## RED1 (Protein RED1), Saccharomyces cerevisiae

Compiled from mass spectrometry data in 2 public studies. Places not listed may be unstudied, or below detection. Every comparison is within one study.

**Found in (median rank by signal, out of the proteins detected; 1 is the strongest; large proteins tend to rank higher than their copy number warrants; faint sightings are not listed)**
- meiotic cells	rank 510 of 2600 (1 study)

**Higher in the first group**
- ndt80 deletion vs wild type, both at 10 h in sporulation medium, in diploid SK1 budding yeast cells: 2.7x (n=3)

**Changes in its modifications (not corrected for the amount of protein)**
- S483 phosphorylation (P14291): SPO11 (DNA breaks) vs spo11-Y135F catalytic mutant (no breaks), in meiotic prophase-arrested ndt80 pph3 deletion Saccharomyces cerevisiae diploid cells: 17x higher (n=3)
- T484 phosphorylation (P14291): SPO11 (DNA breaks) vs spo11-Y135F catalytic mutant (no breaks), in meiotic prophase-arrested ndt80 pph3 deletion Saccharomyces cerevisiae diploid cells: 32x higher (n=3)
- T486 phosphorylation (P14291): SPO11 (DNA breaks) vs spo11-Y135F catalytic mutant (no breaks), in meiotic prophase-arrested ndt80 pph3 deletion Saccharomyces cerevisiae diploid cells: 42x higher (n=3)